## Protein changes in human UOK257 renal tumour cells lacking folliculin compared with FLCN-reconstituted cells

Folliculin (FLCN) is the tumour suppressor lost in Birt–Hogg–Dubé syndrome. Together with its FNIP partners, it activates the Rag GTPases at the lysosome, which lets mTORC1 phosphorylate the transcription factors TFEB and TFE3 and keep them in the cytoplasm. When FLCN is lost, these factors move to the nucleus and switch on lysosomal and autophagy genes. Here the FLCN-null renal tumour line UOK257 was compared with UOK257-2, its lentivirally FLCN-reconstituted derivative, using label-free spectral counting of whole-cell lysates.

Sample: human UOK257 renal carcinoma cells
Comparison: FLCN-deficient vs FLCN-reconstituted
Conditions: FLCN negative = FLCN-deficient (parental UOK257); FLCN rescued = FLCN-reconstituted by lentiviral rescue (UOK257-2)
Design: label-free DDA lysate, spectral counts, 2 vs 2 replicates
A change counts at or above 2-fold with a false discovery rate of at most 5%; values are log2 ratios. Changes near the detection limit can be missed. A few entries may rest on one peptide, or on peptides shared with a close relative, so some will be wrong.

Of 3412 proteins compared, 9 were higher and 3 lower in “FLCN negative” than in “FLCN rescued”.

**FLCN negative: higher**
{"gene": "AKR1C2", "name": "Aldo-keto reductase family 1 member C2", "log2 fold change": "+4.5", "consistent replicates": "2/2"}
{"gene": "CRYAB", "name": "Alpha-crystallin B chain", "log2 fold change": "+3.9", "consistent replicates": "2/2"}
{"gene": "LCP1", "name": "Plastin-2", "log2 fold change": "+3.6", "consistent replicates": "2/2"}
{"gene": "DPP4", "name": "Dipeptidyl peptidase 4", "log2 fold change": "+2.5", "consistent replicates": "2/2"}
{"gene": "ACSL1", "name": "Long-chain-fatty-acid--CoA ligase 1", "log2 fold change": "+2.3", "consistent replicates": "2/2"}
{"gene": "ATP6V1C1", "name": "V-type proton ATPase subunit C 1", "log2 fold change": "+2.3", "consistent replicates": "2/2"}
{"gene": "AHNAK2", "name": "Protein AHNAK2", "log2 fold change": "+2.1", "consistent replicates": "2/2"}
{"gene": "KRT20", "name": "Keratin, type I cytoskeletal 20", "log2 fold change": "+1.5", "consistent replicates": "2/2"}

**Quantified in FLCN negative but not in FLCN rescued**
{"gene": "CKMT1A", "description": "Creatine kinase U-type, mitochondrial", "replicates detected": "2/2"}

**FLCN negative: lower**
{"gene name": "FSCN1", "description": "Fascin", "log2 fold change": -2.3, "consistent replicates": "2/2"}

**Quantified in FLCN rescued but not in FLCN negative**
{"gene": "DPYSL3", "protein": "Dihydropyrimidinase-related protein 3", "replicates detected": "2/2"}
{"gene": "TNC", "protein": "Tenascin", "replicates detected": "2/2"}

The V-ATPase subunit ATP6V1C1 is higher in FLCN-deficient cells, in line with activation of the TFEB/TFE3 lysosomal programme. Several of the largest differences are not obvious FLCN targets: AKR1C2, alpha-crystallin B and plastin-2 are higher without FLCN, while fascin is lower and tenascin and DPYSL3 were not detected. The rescued line was derived and selected separately from the parental cells, so some differences may reflect divergence between the lines rather than FLCN itself.